## PS O-18:1_20:4

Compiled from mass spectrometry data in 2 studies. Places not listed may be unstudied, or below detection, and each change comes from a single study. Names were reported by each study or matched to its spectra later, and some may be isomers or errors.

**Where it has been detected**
  1771 cells (Canis lupus familiaris); 1 study
  17CM98 cells (Canis lupus familiaris); 1 study
  Abram cells (Canis lupus familiaris); 1 study
  Angus cells (Canis lupus familiaris); 1 study
  Bliley cells (Canis lupus familiaris); 1 study
  C2 cells (Canis lupus familiaris); 1 study
  CML10C2 cells (Canis lupus familiaris); 1 study
  CML6M cells (Canis lupus familiaris); 1 study
  CMT12 cells (Canis lupus familiaris); 1 study
  CMT27 cells (Canis lupus familiaris); 1 study
  CTAC cells (Canis lupus familiaris); 1 study
  Cindy-HSA cells (Canis lupus familiaris); 1 study
  D17 cells (Canis lupus familiaris); 1 study
  DH82 cells (Canis lupus familiaris); 1 study
  Den-HSA cells (Canis lupus familiaris); 1 study
  Gracie cells (Canis lupus familiaris); 1 study
  HMPOS cells (Canis lupus familiaris); 1 study
  Jones cells (Canis lupus familiaris); 1 study
  Kinsey cells (Canis lupus familiaris); 1 study
  McKinley cells (Canis lupus familiaris); 1 study
  Moresco cells (Canis lupus familiaris); 1 study
  Nike cells (Canis lupus familiaris); 1 study
  OS24 cells (Canis lupus familiaris); 1 study
  OSA8 cells (Canis lupus familiaris); 1 study
  PARKS cells (Canis lupus familiaris); 1 study
  SB cells (Canis lupus familiaris); 1 study
  STSA-1 cells (Canis lupus familiaris); 1 study
  Tyler1 cells (Canis lupus familiaris); 1 study
  Tyler2 cells (Canis lupus familiaris); 1 study
  Yamane cells (Canis lupus familiaris); 1 study
  bone marrow-derived macrophages (Mus musculus); 1 study

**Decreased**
  bone marrow-derived macrophages from mice | LPS plus IFNγ vs untreated | 2.9-fold (n=4)